== (thale cress) hypothetical protein (At5g20550) in Arabidopsis thaliana ==

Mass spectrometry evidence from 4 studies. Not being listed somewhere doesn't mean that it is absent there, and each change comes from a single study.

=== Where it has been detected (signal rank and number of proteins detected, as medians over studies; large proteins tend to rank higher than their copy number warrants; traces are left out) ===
* seedling [#3100 of 6100 (1 study)]

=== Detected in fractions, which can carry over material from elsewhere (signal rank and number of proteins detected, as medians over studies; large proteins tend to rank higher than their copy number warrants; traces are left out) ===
* cell suspension culture, soluble fraction [#1700 of 6000 (1 study)]

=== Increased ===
* carbon starvation vs control with carbon — Arabidopsis thaliana Col-0 plants — 1.7x (n=4)
* carbon starvation vs control with carbon, in atg5 knockout — Arabidopsis thaliana plants — 2x (n=4)
* nitrogen starvation vs control with nitrogen, in atg5 knockout — Arabidopsis thaliana plants — 3.3x (n=4)
* carbon starvation vs control with carbon, in atg7 knockout — Arabidopsis thaliana plants — 2.2x (n=4); this study has 2 more such comparisons

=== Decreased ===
* 24 h white light vs 0 h (etiolated) — whole seedlings of Arabidopsis thaliana Col-0 grown 3 days in the dark — 2.1x (n=3)
* 72 h white light vs 0 h (etiolated) — whole seedlings of Arabidopsis thaliana Col-0 grown 3 days in the dark — 1.9x (n=3)
* 96 h white light vs 0 h (etiolated) — whole seedlings of Arabidopsis thaliana Col-0 grown 3 days in the dark — 2.8x (n=3)